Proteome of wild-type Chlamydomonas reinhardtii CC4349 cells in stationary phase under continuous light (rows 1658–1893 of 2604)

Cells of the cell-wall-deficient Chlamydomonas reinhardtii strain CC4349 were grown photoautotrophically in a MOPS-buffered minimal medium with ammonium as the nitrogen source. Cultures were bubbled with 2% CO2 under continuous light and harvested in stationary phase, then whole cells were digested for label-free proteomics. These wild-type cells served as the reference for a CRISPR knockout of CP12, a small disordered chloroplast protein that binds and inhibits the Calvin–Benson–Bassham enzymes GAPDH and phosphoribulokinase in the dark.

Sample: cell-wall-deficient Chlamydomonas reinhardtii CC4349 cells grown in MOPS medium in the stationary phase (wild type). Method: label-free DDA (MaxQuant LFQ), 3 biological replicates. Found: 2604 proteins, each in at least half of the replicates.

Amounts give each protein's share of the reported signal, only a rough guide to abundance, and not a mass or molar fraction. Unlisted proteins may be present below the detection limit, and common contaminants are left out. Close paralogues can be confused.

| rank | gene | description | amount (ppm) |
| --- | --- | --- | --- |
| 1658 | CHLRE_03g145247v5 | Uncharacterized protein | 38 |
| 1659 | CHLRE_16g649350v5 | Uncharacterized protein | 38 |
| 1660 | CHLRE_07g344350v5 | signal peptidase I | 37 |
| 1661 | CHLRE_12g527450v5 | EF-hand domain-containing protein | 37 |
| 1662 | CHLRE_16g675637v5 | Small ubiquitin-related modifier | 37 |
| 1663 | CHLRE_10g443350v5 | Uncharacterized protein | 37 |
| 1664 | CHLRE_07g343850v5 | Armadillo repeat-containing protein 6 | 37 |
| 1665 | CHLRE_15g640250v5 | 60S ribosomal export protein NMD3 | 37 |
| 1666 | CHLRE_02g141606v5 | Dynein axonemal heavy chain 7 | 37 |
| 1667 | CHLRE_12g497850v5 | Uncharacterized protein | 37 |
| 1668 | CHLRE_11g467688v5 | FAD-binding PCMH-type domain-containing protein | 37 |
| 1669 | DRC10 | Dynein regulatory complex protein 10 | 37 |
| 1670 | CHLRE_02g118850v5 | Uncharacterized protein | 37 |
| 1671 | CHLRE_12g502750v5 | Prefoldin subunit 6 | 37 |
| 1672 | CHLRE_03g193700v5 | AB hydrolase-1 domain-containing protein | 37 |
| 1673 | CHLRE_10g418450v5 | Uncharacterized protein | 37 |
| 1674 | CHLRE_17g739752v5 | AAA+ ATPase domain-containing protein | 37 |
| 1675 | CHLRE_02g074650v5 | ACB domain-containing protein | 37 |
| 1676 | CHLRE_09g402256v5 | Uncharacterized protein | 37 |
| 1677 | CHLRE_03g168550v5 | Amino acid transporter transmembrane domain-containing protein | 37 |
| 1678 | CHLRE_08g384000v5 | Cytochrome P450 | 36 |
| 1679 | CHLRE_01g017050v5 | Uncharacterized protein | 36 |
| 1680 | CHLRE_07g330100v5 | dolichyl-diphosphooligosaccharide--protein glycotransferase | 36 |
| 1681 | CHLRE_16g656300v5 | Dihydrodipicolinate reductase N-terminal domain-containing protein | 36 |
| 1682 | CHLRE_16g672385v5 | histidinol-phosphate transaminase | 36 |
| 1683 | CHLRE_07g355600v5 | Thioredoxin reductase | 36 |
| 1684 | CHLRE_02g107450v5 | sulfate adenylyltransferase | 36 |
| 1685 | CHLRE_01g014050v5 | C3H1-type domain-containing protein | 36 |
| 1686 | CHLRE_01g029750v5 | adenylate kinase | 36 |
| 1687 | CHLRE_01g004400v5 | Uncharacterized protein | 36 |
| 1688 | CHLRE_12g521750v5 | Nucleoporin Nup133/Nup155-like N-terminal domain-containing protein | 36 |
| 1689 | CHLRE_09g406983v5 | CobW C-terminal domain-containing protein | 36 |
| 1690 | CHLRE_12g542300v5 | Uncharacterized protein | 36 |
| 1691 | CHLRE_07g356850v5 | UspA domain-containing protein | 36 |
| 1692 | CHLRE_01g050150v5 | NADH:flavin oxidoreductase/NADH oxidase N-terminal domain-containing protein | 36 |
| 1693 | CHLRE_12g520200v5 | CREG-like beta-barrel domain-containing protein | 36 |
| 1694 | Cre09.g387800.t1.2 |  | 36 |
| 1695 | CHLRE_12g522350v5 | Tryptophan--tRNA ligase, cytoplasmic | 35 |
| 1696 | CHLRE_06g273000v5 | Uncharacterized protein | 35 |
| 1697 | CHLRE_06g261650v5 | Prefoldin subunit 3 | 35 |
| 1698 | CHLRE_06g308450v5 | Uncharacterized protein | 35 |
| 1699 | CHLRE_16g655600v5 | VASt domain-containing protein | 35 |
| 1700 | CHLRE_07g339750v5 | Ferrochelatase | 35 |
| 1701 | CHLRE_02g116450v5 | Ribulose-phosphate 3-epimerase | 35 |
| 1702 | CHLRE_13g607050v5 | Sulfurtransferase | 35 |
| 1703 | CHLRE_17g745097v5 | FAS1 domain-containing protein | 35 |
| 1704 | CHLRE_01g063997v5 | LsmAD domain-containing protein | 35 |
| 1705 | CHLRE_04g226850v5 | Uncharacterized protein | 35 |
| 1706 | CHLRE_11g478128v5 | ABC transporter domain-containing protein | 35 |
| 1707 | CHLRE_12g558650v5 | Translation initiation factor eIF2B subunit delta | 35 |
| 1708 | CHLRE_06g280850v5 | Proteasome subunit beta | 35 |
| 1709 | CHLRE_03g185200v5 | Calcineurin-like phosphoesterase domain-containing protein | 35 |
| 1710 | CHLRE_09g404650v5 | Vacuolar protein sorting-associated protein 51 homolog | 35 |
| 1711 | CHLRE_02g095089v5 | Inosine triphosphate pyrophosphatase | 34 |
| 1712 | CHLRE_03g197000v5 | Ribosome production factor 2 homolog | 34 |
| 1713 | CHLRE_03g206750v5 | Uncharacterized protein | 34 |
| 1714 | CHLRE_13g562750v5 | Uncharacterized protein | 34 |
| 1715 | CHLRE_06g296983v5 | SUMO-activating enzyme subunit | 34 |
| 1716 | CHLRE_12g534400v5 | Cupin domain-containing protein | 34 |
| 1717 | CHLRE_06g296500v5 | Uncharacterized protein | 34 |
| 1718 | CHLRE_10g454734v5 | Chlorophyll a-b binding protein, chloroplastic | 34 |
| 1719 | CHLRE_06g260450v5 | Uncharacterized protein | 34 |
| 1720 | CHLRE_12g550700v5 | phosphoribosylglycinamide formyltransferase 1 | 34 |
| 1721 | CHLRE_16g670973v5 | Uncharacterized protein | 34 |
| 1722 | CHLRE_17g725550v5 | glucose-6-phosphate dehydrogenase (NADP(+)) | 34 |
| 1723 | CHLRE_05g232600v5 | Peptidase M11 gametolysin domain-containing protein | 34 |
| 1724 | CHLRE_03g213313v5 | Uncharacterized protein | 34 |
| 1725 | CHLRE_06g282200v5 | Uncharacterized protein | 34 |
| 1726 | CHLRE_13g604150v5 | Uncharacterized protein | 34 |
| 1727 | CHLRE_03g167051v5 | glutaminase | 33 |
| 1728 | CHLRE_17g742450v5 | glutathione transferase | 33 |
| 1729 | CHLRE_06g296250v5 | Lysine--tRNA ligase | 33 |
| 1730 | CHLRE_13g606050v5 | Tyrosine--tRNA ligase | 33 |
| 1731 | CHLRE_05g237700v5 | Nucleolar protein 10 | 33 |
| 1732 | CHLRE_03g165000v5 | Translation factor GUF1 homolog, chloroplastic | 33 |
| 1733 | CHLRE_16g683550v5 | Methionine synthase reductase | 33 |
| 1734 | CHLRE_16g676450v5 | Uncharacterized protein | 33 |
| 1735 | CHLRE_13g592150v5 | DEAD-box ATP-dependent RNA helicase 21 | 33 |
| 1736 | CHLRE_05g239450v5 | Tyrosine specific protein phosphatases domain-containing protein | 33 |
| 1737 | CHLRE_01g022650v5 | Beta-ureidopropionase | 33 |
| 1738 | CHLRE_07g319950v5 | Uncharacterized protein | 33 |
| 1739 | RSP3 | Flagellar radial spoke protein 3 | 33 |
| 1740 | CHLRE_11g467751v5 | Histone deacetylase domain-containing protein | 33 |
| 1741 | CHLRE_02g143650v5 | Uncharacterized protein | 33 |
| 1742 | CHLRE_13g585900v5 | Leucine aminopeptidase | 33 |
| 1743 | CHLRE_14g625450v5 | MPBQ/MBSQ family SAM-binding methyltransferase profile domain-containing protein | 33 |
| 1744 | CHLRE_13g579901v5 | Protease Do-like PDZ domain-containing protein | 33 |
| 1745 | CHLRE_06g267350v5 | Amidinotransferase | 33 |
| 1746 | CHLRE_07g313450v5 | Uncharacterized protein | 33 |
| 1747 | CHLRE_06g307450v5 | Splicing factor 3A subunit 1 | 33 |
| 1748 | CHLRE_09g396500v5 | Sucrose phosphatase-like domain-containing protein | 32 |
| 1749 | CHLRE_13g566050v5 | Small nuclear ribonucleoprotein G | 32 |
| 1750 | CHLRE_12g559800v5 | Glutathione S-transferase 3, mitochondrial | 32 |
| 1751 | CHLRE_50g761397v5 | Pre-PUA domain-containing protein | 32 |
| 1752 | CHLRE_17g705500v5 | Pherophorin domain-containing protein | 32 |
| 1753 | CHLRE_16g687350v5 | Acyl-coenzyme A oxidase | 32 |
| 1754 | CHLRE_17g729200v5 | Calcium uniporter protein C-terminal domain-containing protein | 32 |
| 1755 | CHLRE_06g251100v5 | Glycylpeptide N-tetradecanoyltransferase | 32 |
| 1756 | CHLRE_01g023787v5 | ABC transporter domain-containing protein | 32 |
| 1757 | CHLRE_13g590300v5 | CYTH domain-containing protein | 32 |
| 1758 | CHLRE_02g088400v5 | PDZ domain-containing protein | 32 |
| 1759 | CHLRE_01g051000v5 | Methyltransferase domain-containing protein | 32 |
| 1760 | CHLRE_06g281150v5 | Uncharacterized protein | 32 |
| 1761 | CHLRE_16g671000v5 | FAD/NAD(P)-binding domain-containing protein | 32 |
| 1762 | CHLRE_06g303700v5 | Uncharacterized protein | 32 |
| 1763 | CHLRE_14g611950v5 | Uncharacterized protein | 32 |
| 1764 | CHLRE_12g540076v5 | FACT complex subunit | 32 |
| 1765 | CHLRE_13g587500v5 | Amine oxidase domain-containing protein | 32 |
| 1766 | CHLRE_12g554103v5 | Uncharacterized protein | 32 |
| 1767 | CHLRE_07g314900v5 | ATP-dependent RNA helicase | 32 |
| 1768 | CHLRE_09g406150v5 | Uncharacterized protein | 32 |
| 1769 | CHLRE_03g203800v5 | Uncharacterized protein | 32 |
| 1770 | CHLRE_09g393900v5 | GTP cyclohydrolase II | 32 |
| 1771 | CHLRE_17g729450v5 | Chloride channel protein | 32 |
| 1772 | CHLRE_07g342800v5 | 2-oxoadipate dioxygenase/decarboxylase | 32 |
| 1773 | CHLRE_06g279750v5 | Methionine aminopeptidase | 32 |
| 1774 | CHLRE_12g524100v5 | MIF4G domain-containing protein | 31 |
| 1775 | CHLRE_03g175250v5 | Squalene synthase | 31 |
| 1776 | CHLRE_01g015950v5 | Threonylcarbamoyl-AMP synthase | 31 |
| 1777 | CHLRE_01g035850v5 | COP-II coat subunit | 31 |
| 1778 | CHLRE_10g466250v5 | Small-subunit processome Utp21 domain-containing protein | 31 |
| 1779 | CHLRE_16g676550v5 | Uncharacterized protein | 31 |
| 1780 | CHLRE_13g575800v5 | indole-3-glycerol-phosphate synthase | 31 |
| 1781 | IFT25 | Intraflagellar transport protein 25 | 31 |
| 1782 | CHLRE_07g325762v5 | ATPase AAA-type core domain-containing protein | 31 |
| 1783 | CHLRE_03g195200v5 | Uncharacterized protein | 31 |
| 1784 | CHLRE_12g507700v5 | THO complex subunit 2 | 31 |
| 1785 | CHLRE_11g477625v5 | magnesium chelatase | 31 |
| 1786 | CHLRE_10g461900v5 | NADP-dependent oxidoreductase domain-containing protein | 31 |
| 1787 | CHLRE_06g281350v5 | Lon protease homolog | 30 |
| 1788 | CHLRE_02g077850v5 | Uncharacterized protein | 30 |
| 1789 | CHLRE_08g370601v5 | Uncharacterized protein | 30 |
| 1790 | CHLRE_02g075150v5 | DNA-directed RNA polymerase subunit beta | 30 |
| 1791 | CHLRE_04g225400v5 | Uncharacterized protein | 30 |
| 1792 | CHLRE_16g683750v5 | Uncharacterized protein | 30 |
| 1793 | CHLRE_09g392655v5 | C2 NT-type domain-containing protein | 30 |
| 1794 | Q39592 | Dynein 16 kDa light chain, flagellar outer arm | 30 |
| 1795 | CHLRE_16g675350v5 | tripeptidyl-peptidase II | 30 |
| 1796 | CHLRE_17g703850v5 | Uncharacterized protein | 30 |
| 1797 | CHLRE_16g695100v5 | Acyl-CoA oxidase | 30 |
| 1798 | CHLRE_16g694208v5 | PHD-type domain-containing protein | 30 |
| 1799 | Cre06.g252000.t1.2 |  | 30 |
| 1800 | CHLRE_08g365851v5 | Uncharacterized protein | 30 |
| 1801 | CHLRE_09g408851v5 | Uncharacterized protein | 30 |
| 1802 | CHLRE_08g378900v5 | NADH-ubiquinone oxidoreductase chain 3 | 30 |
| 1803 | CHLRE_16g684650v5 | Uncharacterized protein | 30 |
| 1804 | CHLRE_03g192350v5 | Kelch repeat protein | 30 |
| 1805 | CHLRE_02g142351v5 | Thioredoxin domain-containing protein | 30 |
| 1806 | CHLRE_16g688302v5 | Uncharacterized protein | 30 |
| 1807 | Cre10.g449250.t1.2 |  | 29 |
| 1808 | CHLRE_12g506050v5 | Suppressor of forked domain-containing protein | 29 |
| 1809 | CHLRE_03g185500v5 | Inositol hexakisphosphate and diphosphoinositol-pentakisphosphate kinase | 29 |
| 1810 | CHLRE_02g117050v5 | Protein kinase domain-containing protein | 29 |
| 1811 | CHLRE_10g456250v5 | Uncharacterized protein | 29 |
| 1812 | CHLRE_14g611517v5 | GST C-terminal domain-containing protein | 29 |
| 1813 | CHLRE_17g702750v5 | 3-dehydrosphinganine reductase | 29 |
| 1814 | CHLRE_10g429150v5 | anthranilate phosphoribosyltransferase | 29 |
| 1815 | CHLRE_02g119550v5 | Uncharacterized protein | 29 |
| 1816 | CHLRE_12g524200v5 | Signal peptidase complex subunit 2 | 29 |
| 1817 | CHLRE_09g416850v5 | Rhodanese domain-containing protein | 29 |
| 1818 | CHLRE_08g365600v5 | thiamine phosphate synthase | 29 |
| 1819 | CHLRE_02g108300v5 | Uncharacterized protein | 29 |
| 1820 | CHLRE_07g352400v5 | Inositol polyphosphate-related phosphatase domain-containing protein | 29 |
| 1821 | CHLRE_10g433400v5 | Mitochondrial pyruvate carrier | 29 |
| 1822 | CHLRE_07g344050v5 | U3 small nucleolar RNA-associated protein 13 C-terminal domain-containing protein | 29 |
| 1823 | CHLRE_12g502250v5 | Plastid lipid-associated protein/fibrillin conserved domain-containing protein | 29 |
| 1824 | CHLRE_11g476351v5 | Uncharacterized protein | 29 |
| 1825 | CHLRE_01g049000v5 | 4a-hydroxytetrahydrobiopterin dehydratase | 29 |
| 1826 | CHLRE_03g167400v5 | Uncharacterized protein | 29 |
| 1827 | CHLRE_12g533351v5 | Uncharacterized protein | 29 |
| 1828 | CHLRE_02g146700v5 | CHCH domain-containing protein | 29 |
| 1829 | CHLRE_09g409100v5 | Uroporphyrinogen-III synthase | 28 |
| 1830 | CHLRE_01g011300v5 | Carboxypeptidase | 28 |
| 1831 | CHLRE_08g366150v5 | Uncharacterized protein | 28 |
| 1832 | CHLRE_02g084350v5 | GDT1 family protein | 28 |
| 1833 | Cre06.g251600.t1.2 |  | 28 |
| 1834 | CHLRE_03g170450v5 | CR019 protein | 28 |
| 1835 | CHLRE_04g216902v5 | Dynein assembly factor with WD repeat domains 1 | 28 |
| 1836 | CHLRE_10g459600v5 | CCAAT-binding factor domain-containing protein | 28 |
| 1837 | CHLRE_13g584400v5 | Cilia- and flagella-associated protein 58 central coiled coil domain-containing protein | 28 |
| 1838 | CHLRE_01g061442v5 | Elongin-C | 28 |
| 1839 | CHLRE_03g199150v5 | NAD-dependent epimerase/dehydratase domain-containing protein | 28 |
| 1840 | CHLRE_02g083450v5 | FAD-binding domain-containing protein | 28 |
| 1841 | CHLRE_06g280900v5 | Golgi SNAP receptor complex member 1 | 28 |
| 1842 | CHLRE_09g403182v5 | S1 motif domain-containing protein | 28 |
| 1843 | CHLRE_07g344600v5 | D-3-phosphoglycerate dehydrogenase | 28 |
| 1844 | CHLRE_10g466850v5 | peptidylprolyl isomerase | 28 |
| 1845 | CHLRE_03g204950v5 | SAP domain-containing protein | 28 |
| 1846 | CHLRE_01g028500v5 | Uncharacterized protein | 28 |
| 1847 | CHLRE_03g159254v5 | Ammonium transporter | 28 |
| 1848 | CHLRE_12g552900v5 | Uncharacterized protein | 28 |
| 1849 | CHLRE_03g194800v5 | Protein CLP1 homolog | 28 |
| 1850 | CHLRE_02g074511v5 | K Homology domain-containing protein | 28 |
| 1851 | CHLRE_07g331750v5 | Uncharacterized protein | 28 |
| 1852 | CHLRE_08g385500v5 | Alpha-amylase | 28 |
| 1853 | CHLRE_12g546650v5 | E2 ubiquitin-conjugating enzyme | 28 |
| 1854 | CHLRE_13g584850v5 | Uncharacterized protein | 28 |
| 1855 | CHLRE_03g145107v5 | Kinesin-like protein | 28 |
| 1856 | CHLRE_06g273250v5 | Glycerol-3-phosphate acyltransferase | 28 |
| 1857 | CHLRE_02g095600v5 | Uncharacterized protein | 28 |
| 1858 | CHLRE_03g183400v5 | Uncharacterized protein | 27 |
| 1859 | CHLRE_14g615050v5 | Ubiquitin-like domain-containing protein | 27 |
| 1860 | CHLRE_02g075650v5 | Uncharacterized protein | 27 |
| 1861 | CHLRE_05g243451v5 | Maf-like protein | 27 |
| 1862 | CHLRE_09g400553v5 | Serine/threonine-protein kinase TOR | 27 |
| 1863 | CHLRE_07g342250v5 | Prefoldin subunit 2 | 27 |
| 1864 | CHLRE_01g056331v5 | DJ-1/PfpI domain-containing protein | 27 |
| 1865 | CHLRE_02g076300v5 | Uroporphyrinogen decarboxylase | 27 |
| 1866 | CHLRE_16g658526v5 | Uncharacterized protein | 27 |
| 1867 | CHLRE_06g283400v5 | Sucrose phosphatase-like domain-containing protein | 27 |
| 1868 | CHLRE_12g491500v5 | NEDD8-activating enzyme E1 catalytic subunit | 27 |
| 1869 | CHLRE_13g573800v5 | Uridine kinase | 27 |
| 1870 | CHLRE_07g340150v5 | Uncharacterized protein | 27 |
| 1871 | CHLRE_02g095650v5 | FAD-binding domain-containing protein | 27 |
| 1872 | CHLRE_03g208100v5 | RNB domain-containing protein | 27 |
| 1873 | CHLRE_02g086600v5 | Uncharacterized protein | 27 |
| 1874 | CHLRE_01g036850v5 | Proline dehydrogenase | 27 |
| 1875 | CHLRE_03g202400v5 | Mitochondrial carrier protein | 27 |
| 1876 | CHLRE_01g028101v5 | Uncharacterized protein | 27 |
| 1877 | CHLRE_13g577500v5 | t-SNARE coiled-coil homology domain-containing protein | 27 |
| 1878 | CHLRE_10g461350v5 | Uncharacterized protein | 27 |
| 1879 | CHLRE_01g035000v5 | Uncharacterized protein | 26 |
| 1880 | CHLRE_13g569200v5 | Signal recognition particle 54 kDa protein | 26 |
| 1881 | CHLRE_03g148950v5 | S1 motif domain-containing protein | 26 |
| 1882 | CHLRE_13g607650v5 | EF-hand domain-containing protein | 26 |
| 1883 | CHLRE_01g058886v5 | Uncharacterized protein | 26 |
| 1884 | CHLRE_13g570350v5 | ABC1 atypical kinase-like domain-containing protein | 26 |
| 1885 | CHLRE_16g658450v5 | GTPase Der | 26 |
| 1886 | CHLRE_13g579850v5 | Endoplasmic reticulum-Golgi intermediate compartment protein 3 | 26 |
| 1887 | CHLRE_02g094250v5 | Mitochondrial carrier protein | 26 |
| 1888 | CHLRE_05g234651v5 | Glucose-6-phosphate 1-epimerase | 26 |
| 1889 | CHLRE_09g394251v5 | Sperm-associated antigen 6 | 26 |
| 1890 | Cre03.g152850.t1.2 |  | 26 |
| 1891 | CHLRE_01g055400v5 | Srp40 C-terminal domain-containing protein | 26 |
| 1892 | CHLRE_17g699900v5 | NADP-dependent oxidoreductase domain-containing protein | 26 |
| 1893 | CHLRE_14g618150v5 | Uncharacterized protein | 26 |